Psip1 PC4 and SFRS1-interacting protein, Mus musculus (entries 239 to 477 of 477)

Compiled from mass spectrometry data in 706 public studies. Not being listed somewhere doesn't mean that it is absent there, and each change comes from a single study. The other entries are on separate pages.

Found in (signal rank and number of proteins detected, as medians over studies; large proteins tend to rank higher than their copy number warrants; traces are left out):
• proximal colon — no. 2100 of 5900 (1 study)
• liver-recruited macrophages — no. 1900 of 4600 (1 study)
• Hoxb8-derived neutrophils — no. 1700 of 3900 (1 study)
• colon crypt stem cells — no. 1100 of 1600 (1 study)
• liver endothelial cells — no. 1800 of 4100 (1 study)
• pancreas — no. 2400 of 7400 (2 studies, 1700 to 3100)
• cecum — no. 1900 of 4200 (1 study)
• paw skin — no. 2400 of 6900 (2 studies, 2400 to 2500)
• heart left ventricle — no. 2100 of 5000 (3 studies, 950 to 2600)
• colon — no. 2300 of 6100 (6 studies, 1600 to 2800)
• right atrium — no. 2200 of 5500 (2 studies, 2100 to 2200)
• jejunum — no. 2400 of 6700 (2 studies, 2000 to 2900)
• primary hepatocytes — no. 2100 of 4900 (2 studies, 1500 to 2700)
• activated CD4+ T cells — no. 2000 of 4600 (2 studies, 1900 to 2200)
• calvaria — no. 2000 of 4600 (1 study)
• small intestine epithelium — no. 2000 of 4200 (2 studies, 1800 to 2200)
• late 2-cell embryo — no. 2200 of 5200 (2 studies, 2100 to 2300)
• aortic root — no. 1500 of 2400 (1 study)
• prostate — no. 1700 of 3100 (2 studies, 1600 to 1800)
• granulosa cells — no. 1700 of 3200 (1 study)
• gonadal white adipocytes — no. 2700 of 7600 (1 study)
• spleen T cells — no. 1800 of 3300 (1 study)
• tendon — no. 1900 of 3600 (1 study)
• calvarial osteoblasts — no. 2200 of 4800 (1 study)
• pancreatic cancer organoids — no. 2300 of 5100 (1 study)
• skeletal muscle — no. 1900 of 3700 (8 studies, middle half 1500 to 2500)
• macrophages — no. 2400 of 5500 (2 studies, 2100 to 2700)
• epididymal white adipose tissue — no. 2400 of 5500 (4 studies, 2100 to 3100)
• left atrium — no. 2400 of 5300 (2 studies, 2100 to 2600)
• heart — no. 2300 of 4800 (13 studies, middle half 1500 to 3000)
• brown adipose tissue — no. 2500 of 6000 (4 studies, 1900 to 4000)
• medial prefrontal cortex — no. 1600 of 2400 (1 study)
• Hoxb8-derived macrophages — no. 2300 of 5100 (2 studies)
• 3T3-L1 adipocytes — no. 1800 of 3000 (1 study)
• Purkinje cells — no. 1700 of 2600 (1 study)
• visceral adipose tissue — no. 2700 of 6300 (2 studies, 2400 to 3000)
• late 1-cell embryo — no. 2500 of 5200 (2 studies, 2300 to 2700)
• cardiomyocytes — no. 2600 of 5800 (2 studies, 2400 to 2900)
• Paneth cells — no. 2400 of 4600 (1 study)
• quadriceps muscle — no. 2200 of 4000 (1 study)
• sperm — no. 2300 of 4200 (3 studies, 1500 to 2600)
• gastrocnemius muscle — no. 2500 of 4700 (2 studies, 1500 to 3500)
• peritoneal macrophages — no. 3100 of 6800 (1 study)
• intestinal epithelial cells — no. 3200 of 7300 (1 study)
• cultured microglia — no. 3200 of 7000 (1 study)
• muscle — no. 2300 of 3500 (1 study)
• Paneth cells (Mus musculus with Salmonella enterica) — no. 2600 of 4600 (1 study)
• subcutaneous adipose tissue — no. 3000 of 6200 (2 studies, 2400 to 3700)
• pericytes — no. 2800 of 5000 (1 study)
• alveolar macrophages — no. 2500 of 4000 (1 study)
• kidney tubules — no. 3200 of 6100 (2 studies, 3000 to 3400)
• soleus muscle — no. 2900 of 4800 (3 studies, 2600 to 3400)
• right ventricle — no. 3000 of 4900 (2 studies, 3000 to 3100)
• MII oocytes — no. 3200 of 5200 (2 studies)
• adipose tissue — no. 3600 of 6500 (1 study)
• mammary xenograft tumor (Homo sapiens with Mus musculus) — no. 5300 of 8100 (1 study)

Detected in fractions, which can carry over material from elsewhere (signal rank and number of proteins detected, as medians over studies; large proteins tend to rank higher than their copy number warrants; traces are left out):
• pachytene/diplotene/diakinesis spermatocytes, chromatin — no. 14 of 2000 (1 study)
• embryonic fibroblasts, chromatin gradient fraction 4 — no. 15 of 1900 (1 study)
• embryonic stem cells, acid-extracted histones — no. 17 of 1200 (1 study)
• forebrain excitatory neurons, nucleus — no. 26 of 2100 (1 study)
• brain, pericentric heterochromatin — no. 36 of 2800 (1 study)
• embryonic stem cells, mitotic chromosomes — no. 39 of 3100 (1 study)
• pluripotent stem cells, chromatin — no. 61 of 5600 (1 study)
• embryonic stem cells, nuclear extract — no. 50 of 3200 (2 studies, 50 to 51)
• embryonic stem cells, chromatin — no. 80 of 3400 (6 studies, 32 to 110)
• embryonic fibroblasts, chromatin gradient fraction 3 — no. 49 of 990 (1 study)
• retina outer nuclear layer, outer nuclear layer — no. 100 of 3200 (1 study)
• early differentiated embryonic stem cells, chromatin — no. 140 of 4200 (1 study)
• epiblast stem cells, chromatin — no. 160 of 4000 (1 study)
• embryonic stem cells, nucleus — no. 180 of 4200 (3 studies, 58 to 270)
• brain, nucleus — no. 120 of 1600 (2 studies, 30 to 210)
• leptotene/zygotene spermatocytes, chromatin — no. 120 of 1700 (1 study)
• Neuro-2a cells, insoluble fraction — no. 130 of 800 (1 study)
• C2C12 cells, nucleus — no. 370 of 5800 (1 study)
• liver, pericentric heterochromatin — no. 230 of 2100 (1 study)
• stem cells, chromatin — no. 410 of 4300 (1 study)
• cortical cultures, culture medium (Mus musculus with Human alphaherpesvirus 1) — no. 350 of 2600 (1 study)
• embryonic fibroblasts, chromatin gradient fraction 2 — no. 330 of 1900 (1 study)
• cortical cultures, culture medium — no. 370 of 2500 (1 study)
• SCLC cells, extracellular vesicles — no. 450 of 2300 (1 study)
• liver, nuclear extract — no. 770 of 6500 (1 study)
• iKras PDAC cells, OOPS organic phase — no. 540 of 2600 (1 study)
• liver, nucleus — no. 570 of 2800 (1 study)
• retina photoreceptor segments, photoreceptor segments — no. 630 of 3000 (1 study)
• kidney, nuclear extract — no. 1000 of 7200 (1 study)
• spinal cord, insoluble fraction — no. 760 of 3800 (1 study)
• lung, nuclear extract — no. 1100 of 7400 (1 study)
• GT1-7 cells, mitochondria — no. 770 of 3400 (1 study)
• cerebellum, synaptic membranes — no. 740 of 3000 (1 study)
• induced regulatory T cells, cell surface — no. 660 of 2400 (1 study)
• 8661 pancreatic cancer cells, culture medium — no. 720 of 2600 (1 study)
• heart left ventricle, soluble fraction — no. 930 of 3800 (1 study)
• MH-S cells, extracellular vesicles — no. 1100 of 4300 (1 study)
• cerebral cortex, synaptoneurosomes — no. 1700 of 8600 (1 study)
• inferior colliculus, synaptosome-enriched P2 fraction — no. 1400 of 4700 (1 study)
• C2C12 cells, cytoplasm — no. 1700 of 6900 (1 study)
• bone marrow, membranes — no. 1900 of 8500 (1 study)
• bone marrow, cytoplasm — no. 1900 of 7300 (1 study)
• brain microvessels, microvascular fragments — no. 2400 of 9100 (1 study)

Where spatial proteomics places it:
• nucleus — kidney, liver

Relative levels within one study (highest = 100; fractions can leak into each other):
• right atrium 100, left atrium 64, right ventricle 37, left ventricle 15
• brain 100, liver 29, kidney 27
• blastocyst 100, late 1-cell embryo 89, late 2-cell embryo 85, 4-cell embryo 74, down to MII oocytes 47
• brain pericentric heterochromatin 100, liver pericentric heterochromatin 10, brain nucleus 8, liver nucleus 2
• microglia 100, BV-2 cells 44, cultured microglia 30
• cerebellum 100, hippocampus 40, cerebral cortex 31
• brain 100, kidney 26, liver 26
• brain 100, liver 29, small intestine 29, lung 29, down to heart 15
• dorsal root ganglion 100, dorsal spinal cord 91, sciatic nerve 76, paw skin 35
• fractions of neural stem cells: nucleus 100, cytosol 7, whole 5
• cerebellum 100, olfactory bulb 74, septum 42, frontal cortex 41, down to hippocampus 33

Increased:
• blastocysts from C57BL/6J female x PWK/PhJ male mice, cultured in vitro from 8-cell embryos vs full-grown oocytes of C57BL/6J female mice; blastocyst vs full-grown oocyte: quantified only in Blastocyst (n=2)
• C2C12 mouse myotubes; sorafenib vs DMSO: 1.6-fold (n=3)
• decellularized extracellular matrix of colon from mice; DSS colitis day 80 vs healthy: 3.9-fold (n=5)
• astrocytes cultured from postnatal cerebral cortex of C57BL/6J mice; EGF + bFGF vs bFGF alone (10-day culture): 1.8-fold (n=4)
• mouse embryonic fibroblasts and early iPSC colonies during reprogramming with Yamanaka factors; CYLD-deficient vs wild-type, day 4 of reprogramming: 1.7-fold (n=3)
• ribosome-associated proteins enriched by RAPIDASH from mouse E14 embryonic stem cells vs ribosome-containing sucrose cushion pellet from mouse E14 embryonic stem cells; RAPIDASH eluate vs sucrose cushion pellet: 1.5-fold (n=3)
• immortalized bone-marrow-derived macrophages from mice; extracellular lipid IVa vs extracellular Kdo2-lipid A (1 ng/mL, 24 h): 2.3-fold (n=3)
• intestinal epithelial cells isolated from the colon of mice; wild-type Citrobacter rodentium infection vs uninfected: 1.5-fold (n=2)
• kidney of adult mice; unilateral ureteral obstruction vs sham operation: 3.5-fold (n=5)
• mouse oocytes and preimplantation embryos; late 1-cell embryo vs MII oocyte: 1.8-fold (n=3)
• oocyte-like cells (mini-oocytes) induced in culture from mouse embryonic stem cells vs fully grown oocytes collected from ovaries of mice; 4F mini-oocytes (day 21) vs in vivo fully grown oocytes: 36-fold (n=3)
• oocyte-like cells (mini-oocytes) induced in culture from mouse embryonic stem cells vs fully grown oocytes collected from ovaries of mice; 8F mini-oocytes (day 21) vs in vivo fully grown oocytes: 21-fold (n=3)
• cultured NG2-positive pericytes from mouse skin; siRNA knockdown vs negative control siRNA: 1.7-fold (n=3)
• sorted male germ cells from mouse testis; early pachytene vs zygotene spermatocytes: 2-fold (n=3)
• sorted male germ cells from mouse testis; early diplotene vs late pachytene spermatocytes: 1.6-fold (n=3)

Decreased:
• aortic arch of 10-week-old mice (formalin-fixed, paraffin-embedded); LmnaG609G/G609G progeria (Mmp13+/+) vs wild type: 3-fold (n=5)
• primary B cells from mouse lymph nodes, activated in culture; LPS + IL-4 stimulation vs naive: 1.7-fold (n=3)
• primary B cells from mouse lymph nodes; activated vs naive: 1.6-fold (n=3)
• CD19+ B cells sorted from lymph nodes of adult C57BL/6 mice; LPS and IL-4 (24 h) vs naive: 1.7-fold (n=3)
• B cells purified from lymph nodes of adult C57BL/6 mice; anti-CD40 + IL-4 (40 h) vs naive: 1.6-fold (n=3)
• B cells purified from lymph nodes of adult C57BL/6 mice; anti-IgM (40 h) vs naive: 1.6-fold (n=3)
• B cells purified from lymph nodes of adult C57BL/6 mice; anti-IgM + anti-CD40 (40 h) vs naive: 1.9-fold (n=3)
• B cells purified from lymph nodes of adult C57BL/6 mice; anti-IgM + anti-CD40 + IL-4 (40 h) vs naive: 1.7-fold (n=3)
• B cells purified from lymph nodes of adult C57BL/6 mice; anti-IgM + IL-4 (40 h) vs naive: 1.7-fold (n=3)
• cytoplasmic fraction of bone marrow cells from INR leukemic mice co-cultured with bone marrow endothelial cells; Compound 27 Elovl1 inhibitor (5 days) vs vehicle: 1.6-fold (n=3)
• cultured Kras-driven mouse cancer cells (PMXS vector control line); interferon gamma vs untreated: 1.6-fold (n=3)
• primary CD4+ T cells from mice transduced with an empty vector; CD3/CD28 activation for 24 h vs non-stimulated, empty vector: 1.6-fold (n=4)
• primary CD4+ T cells from mice transduced with an empty vector; CD3/CD28 activation for 48 h vs non-stimulated, empty vector: 2.1-fold (n=4)
• CD8+ T cells from wild-type mice; CD3/CD28 stimulation for 48 h vs not stimulated, Foxk1 knockout: 2.1-fold (n=4)
• cerebellum of adult mice; insulin glargine vs vehicle, in Atm knockout: 1.6-fold (n=3)
• isolated colonic epithelial cells of mice; epithelial Dhps deletion vs floxed control, both infected with Citrobacter rodentium: 2.8-fold (n=3)
• EpCAM+ colonic epithelial cells sorted from distal colon of C57BL/6 mice; C. rodentium-attached vs non-attached cells, wild-type infection at 6 dpi: 1.4-fold (n=3)
• cultured early preimplantation embryos of mice; cycloheximide (12 h) vs untreated (12 h): 4.7-fold (n=2)
• neutrophils differentiated from mouse Hoxb8 cells for 4 days vs mouse Hoxb8 cell-derived progenitors, before differentiation; day 4 neutrophils vs day 0 progenitors, control cells: 1.7-fold (n=3)
• mini-gut organoids grown from mouse Lgr5+ intestinal stem cells in Matrigel; differentiated enterocyte-like state (Wnt inhibition with IWP-2) vs crypt-like state (Wnt stimulation with CHIR99021): 2.5-fold (n=3)
• mini-gut organoids grown in Matrigel from mouse Lgr5+ intestinal stem cells; differentiated (Wnt inhibition, IWP-2) vs crypt-like (Wnt stimulation, CHIR99021): 2.5-fold (n=3)
• kidney of C57BL/6J mice; 4 weeks vs 1 week of age: 2.6-fold (n=10)
• whole lenses of postnatal day 1 C57BL/6J mice vs whole lenses of embryonic day 15.5 C57BL/6J mice; postnatal day 1 vs embryonic day 15.5, wild type: 1.6-fold (n=3)
• cultured primary mouse mast cells; IgE, IL-4 and IL-33 vs untreated: 1.5-fold (n=4)
• naive CD4+ T cells purified from spleens of mice; 24 h activation with anti-CD3/CD28 vs resting, young mice: 1.7-fold (n=3)
• mouse NIH-3T3 fibroblasts; valinomycin vs vehicle: 1.8-fold (n=3)
• oocytes isolated from mouse ovaries; postnatal day 15 vs day 10: 3.7-fold (n=6)
• oocytes isolated from mouse ovaries; postnatal day 21 vs day 15: 1.8-fold (n=6)
• pancreatic islets of female mice; beta-cell Vps41 knockout vs floxed control: 1.9-fold (n=3)
• primary hepatocytes isolated from liver of adult male C57BL/6NTac mice and 2D-cultured vs liver of adult male C57BL/6NTac mice; 24 h 2D culture of primary hepatocytes vs whole liver: 1.9-fold (n=8)
• primary myoblasts isolated from mouse gastrocnemius muscle and expanded in culture; ERK inhibitor (24 h) vs DMSO: 1.7-fold (n=3)
• back skin of adult mice; imiquimod with vehicle gel vs vehicle gel only: 1.7-fold (n=6)
• flow-sorted splenic CD4+ T cells from Plasmodium chabaudi-infected mice at day 6 of infection; activated (CD11a-positive) vs control (CD11a-negative) CD4+ T cells, in wild-type mice: 2-fold (n=3)
• flow-sorted splenic CD4+ T cells from Plasmodium chabaudi-infected mice at day 6 of infection; activated (CD11a-positive) vs control (CD11a-negative) CD4+ T cells, in P2rx7 knockout mice: 1.8-fold (n=3)
• triceps muscle of mice; exercise training vs sedentary: 1.6-fold (n=5)

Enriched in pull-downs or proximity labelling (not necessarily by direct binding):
• brain tissue of wild-type and R6/2 Huntington's disease model mice, co-immunoprecipitation; anti-RBM5 rabbit antibody pull-down vs no-antibody control, wild type: 3-fold (n=4)
• brain tissue of wild-type and R6/2 Huntington's disease model mice, co-immunoprecipitation; anti-RBM5 mouse antibody pull-down vs no-antibody control, R6/2 model: 2.5-fold (n=4)
• BioID streptavidin pull-downs from cultured mouse cortical neurons; MECP2 BioID pull-down vs luciferase BioID control: 4.9-fold (n=3)
• streptavidin pull-downs of EdU-labelled DNA-bound proteins from murine polyomavirus-infected C57 mouse embryonic fibroblasts; EdU pulse vs DMSO control, harvested immediately: 5-fold (n=5)
• streptavidin pull-downs of EdU-labelled DNA-bound proteins from murine polyomavirus-infected C57 mouse embryonic fibroblasts; EdU pulse-chase (2 h) vs DMSO control with 2 h chase: 11-fold (n=5)
• nuclear extracts of mouse embryonic stem cells incubated with beads; Klf2 pull-down vs control pull-down: 3.7-fold (n=2, technical repeats)
• streptavidin pull-downs of nuclear lysates from mouse embryonic stem cells expressing BASU-tagged constructs; CBX1 reader-BASU pull-down vs nuclear BASU alone: 2.7-fold (n=4)
• streptavidin pull-downs of nuclear lysates from mouse embryonic stem cells expressing BASU-tagged constructs; CBX7 reader-BASU pull-down vs nuclear BASU alone: 2.4-fold (n=4)
• streptavidin pull-downs of nuclear lysates from mouse embryonic stem cells expressing BASU-tagged constructs; MBD1 MBD reader-BASU pull-down vs nuclear BASU alone: 2.1-fold (n=4)
• mitotic lysate pellet of metaphase-arrested mouse E14Tg2a embryonic stem cells; flow-sorted mitotic chromosomes vs mitotic lysate pellet: 16-fold (n=3)
• anti-FLAG pull-downs from crosslinked chromatin of mouse embryonic stem cells; wild-type Morc3-3xFLAG rescue pull-down vs untagged control pull-down: quantified only in Morc3 wt rescue (n=3)
• EU-RNA click-chemistry pull-downs from mouse embryonic stem cells; EU-labelled vs no-EU control, 0 h of NANOG degradation: 2.5-fold (n=3)
• EU-RNA click-chemistry pull-downs from mouse embryonic stem cells; EU-labelled vs no-EU control, 2 h of NANOG degradation: 7.4-fold (n=3)
• EU-RNA click-chemistry pull-downs from mouse embryonic stem cells; EU-labelled vs no-EU control, 6 h of NANOG degradation: 3.6-fold (n=3)
• streptavidin pull-downs of biotinylated proteins from S-phase synchronized mouse NIH3T3 cells; MCM2-TurboID pull-down vs control: 17-fold (n=2)
• streptavidin pull-downs of biotinylated proteins from S-phase synchronized mouse NIH3T3 cells; POLE3-TurboID pull-down vs control: 43-fold (n=2)
• streptavidin pull-downs of biotinylated proteins from S-phase synchronized mouse NIH3T3 cells; POLE4-TurboID pull-down vs control: 9.1-fold (n=2)
• ovaries of adult mice, chromatin pull-downs; Foxl2 ChIP-SICAP vs no-antibody control: quantified only in Foxl2 ChIP (n=2)

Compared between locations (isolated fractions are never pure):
• Mus musculus brain; pericentric heterochromatin vs whole nuclei, brain: 12-fold higher (n=3)
• Mus musculus; brain capillary fraction vs whole brain lysate: 1.6-fold lower (n=4)
• Mus musculus; isolated brain endothelial cells vs full brain tissue: 1.6-fold higher (n=4)
• Mus musculus synaptic membranes; cerebellum vs hippocampus, males: 3.4-fold higher (n=4)
• Mus musculus; cerebellum vs frontal cortex: 2.3-fold higher (n=8)
• Mus musculus; GFP-positive interneurons vs GFP-negative cells, both from sham mice: 3.1-fold higher (n=6)
• Mus musculus; GFP-positive interneurons vs GFP-negative cells, both sham: 2-fold higher (n=6)
• Mus musculus; dentate gyrus granule cells vs CA pyramidal cells: 2.2-fold higher (n=2)
• fractions of E14 mouse embryonic stem cells; nuclear extract vs cytosolic fraction: 130-fold higher (n=2)
• FACS-sorted cells from mouse embryonic stem cell-derived gastruloids; BFP-positive vs reporter-negative cells: 1.7-fold lower (n=3)
• Mus musculus; kidney vs brain: 3.8-fold lower (n=2)
• Mus musculus; kidney vs brain: 3.9-fold lower (n=2)
• heart tissue of mice; left atrium vs left ventricle: 4.1-fold higher (n=3)
• Mus musculus; liver vs brain: 3.5-fold lower (n=2)
• Mus musculus; liver vs brain: 3.9-fold lower (n=2)
• Mus musculus nuclear extract; lung vs liver, ZT7: 2.1-fold lower (n=3)
• mouse neural stem cells; nucleus vs whole cell input: 21-fold higher (n=4)
• mouse neural stem cells; nucleus vs cytosol: 15-fold higher (n=4)
• Mus musculus; pDC vs cDC1: 1.6-fold lower (n=4)
• Mus musculus; outer nuclear layer vs photoreceptor segments, in control mice: 7.9-fold higher (n=6)
• heart tissue of mice; right atrium vs right ventricle: 2.6-fold higher (n=3)
• Mus musculus T-cell blasts; TIS vs parental cell lysate: 20-fold lower (n=3)
• Mus musculus T-cell blasts; exosomes vs parental cell lysate: 2.6-fold lower (n=3)
• Mus musculus T-cell blasts; exosomes vs parental cell lysate: 15-fold lower (n=3)
• Mus musculus; telencephalon vs cerebellum: 1.5-fold lower (n=4)
• soleus muscle of mice, dissected into parts; tendon vs central muscle: 2.3-fold higher (n=4)
• soleus muscle of mice, dissected into parts; tendon vs muscle-tendon junction: 2.1-fold higher (n=4)

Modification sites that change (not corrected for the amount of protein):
• S102 phosphorylation (Q99JF8): mouse 3T3-L1 adipocytes differentiated in culture; dexamethasone vs untreated, both insulin-stimulated: 1.7-fold higher (n=4)
• S102 phosphorylation (Q99JF8): ULK1/ULK2 double knockout mouse embryonic fibroblasts; HBSS starvation (1 h) vs fed DMEM, in ULK1-re-expressing cells: 2.4-fold higher (n=5)
• S102 phosphorylation (Q99JF8): hippocampus of adult male C57BL/6N mice; pilocarpine-induced status epilepticus vs mock treatment, both 4 h after, diazepam given to both: 1.3-fold lower (n=4)
• S105 phosphorylation (Q99JF8): mouse Ba/F3 pro-B cells expressing JAK2 V617F; Ybx1 shRNA knockdown vs non-targeting shRNA: 12-fold higher (n=4)
• S105 phosphorylation (UID78816): mouse IB10 embryonic stem cells; 0.1 Gy X-rays vs unirradiated, 4 h after irradiation: 1.6-fold lower (n=6)
• S106 phosphorylation (Q99JF8): liver of mice; long-acting glucagon analogue vs vehicle, chow diet: 1.7-fold higher (n=4)
• S106 phosphorylation (Q99JF8): quiescent primary lung fibroblasts from mice, grown to confluence in culture; 32 °C vs 37 °C, both in 350 mOsm/l medium: 1.6-fold lower (n=2)
• S118 phosphorylation (Q99JF8): mouse Ba/F3 pro-B cells expressing JAK2 V617F; Ybx1 shRNA knockdown vs non-targeting shRNA: 3.6-fold higher (n=4)
• S118 phosphorylation (Q99JF8): ULK1/ULK2 double knockout mouse embryonic fibroblasts; HBSS starvation (1 h) vs fed DMEM, in ULK1-re-expressing cells: 1.6-fold higher (n=5)
• S118 phosphorylation (Q99JF8): quiescent primary lung fibroblasts from mice, grown to confluence in culture; 450 mOsm/l medium vs 350 mOsm/l control, both at 37 °C: 1.9-fold lower (n=2)
• S118 phosphorylation (Q99JF8): mouse NIH3T3 cell clones stably expressing human Erk1; BVD-523 vs no inhibitor, Erk1 R84S, day 3: 2.8-fold higher (n=3)
• S129 phosphorylation (Q99JF8): mouse NIH3T3 cell clones stably expressing human Erk1; day 3 vs day 1 after plating, wild-type Erk1: 1.8-fold higher (n=3)
• S129 phosphorylation (Q99JF8): mouse NIH3T3 cell clones stably expressing human Erk1; BVD-523 vs no inhibitor, Erk1 R84S, day 3: 1.8-fold higher (n=3)
• S205 phosphorylation (Q99JF8): quiescent primary lung fibroblasts from mice, grown to confluence in culture; 32 °C vs 37 °C, both in 350 mOsm/l medium: 1.4-fold lower (n=2)
• S272 phosphorylation (Q99JF8): mouse 3T3-L1 adipocytes differentiated in culture; dexamethasone vs untreated, both insulin-stimulated: 1.7-fold higher (n=4)
• S272 phosphorylation (Q99JF8): mouse 3T3-L1 adipocytes differentiated in culture; dexamethasone vs untreated, both unstimulated: 1.9-fold higher (n=4)
• S274 phosphorylation (Q99JF8): mouse 3T3-L1 adipocytes differentiated in culture; dexamethasone vs untreated, both insulin-stimulated: 1.6-fold higher (n=4)
• S274 phosphorylation (Q99JF8): mouse 3T3-L1 adipocytes differentiated in culture; dexamethasone vs untreated, both unstimulated: 1.9-fold higher (n=4)
• S274 phosphorylation (Q99JF8): mouse Ba/F3 pro-B cells expressing JAK2; JAK2 V617F vs wild-type JAK2, both untreated: quantified only in V617F untreated (n=4)
• S274 phosphorylation (Q99JF8): mouse Ba/F3 pro-B cells expressing JAK2 V617F; Ybx1 shRNA knockdown vs non-targeting shRNA: 2.1-fold higher (n=4)
• S441 phosphorylation (Q99JF8): mouse embryonic stem cells grown in SILAC medium; etoposide (0.5 µM, 4 h) vs untreated: 2.7-fold lower (n=2)
• T134 phosphorylation (Q99JF8): quiescent primary lung fibroblasts from mice, grown to confluence in culture; 32 °C vs 37 °C, both in 350 mOsm/l medium: 1.4-fold lower (n=2)
• T141 phosphorylation (Q99JF8): ULK1/ULK2 double knockout mouse embryonic fibroblasts; HBSS starvation (1 h) vs fed DMEM, in ULK1-re-expressing cells: 2-fold lower (n=5)
• T141 phosphorylation (Q99JF8): mouse embryonic stem cells grown in SILAC medium; etoposide (0.5 µM, 4 h) vs untreated: 3.4-fold lower (n=2)
• T141 phosphorylation (Q99JF8): mouse NIH3T3 cell clones stably expressing human Erk1; day 3 vs day 1 after plating, wild-type Erk1: 4.4-fold lower (n=3)
• T141 phosphorylation (Q99JF8): mouse NIH3T3 cell clones stably expressing human Erk1; day 3 vs day 1 after plating, Erk1 R84H: 3.9-fold lower (n=3)
• T141 phosphorylation (Q99JF8): mouse NIH3T3 cell clones stably expressing human Erk1; day 3 vs day 1 after plating, Erk1 R84S: 2.7-fold lower (n=3)
• T141 phosphorylation (Q99JF8): mouse NIH3T3 cell clones stably expressing human Erk1; BVD-523 vs no inhibitor, Erk1 R84S, day 3: 1.9-fold lower (n=3)
• T269 phosphorylation (Q99JF8): liver of adult male fasted mice with inducible hepatocyte-specific Lkb1 deletion or Cre-negative Lkb1 flox littermate controls; hepatocyte Lkb1 knockout vs wild type, fasted: 9.4-fold higher (n=4)
• T271 phosphorylation (Q99JF8): mouse Ba/F3 cells expressing FLT3-ITD with the insertion in the tyrosine kinase domain; quizartinib (1.5 h) vs untreated: 51-fold higher (n=4)
• T271 phosphorylation (Q99JF8): mouse Ba/F3 cells expressing FLT3-ITD with the insertion in the tyrosine kinase domain; quizartinib (24 h) vs untreated: 57-fold higher (n=4)
• T271 phosphorylation (Q99JF8): mouse NIH3T3 cell clones stably expressing human Erk1; BVD-523 vs no inhibitor, wild-type Erk1, day 3: 9-fold lower (n=3)
• Y18 phosphotyrosine (Q99JF8): mouse NMuMG mammary epithelial cells stably expressing the indicated construct; Fgfr2 lacking exon 18 vs full-length Fgfr2: 2.9-fold lower (n=3)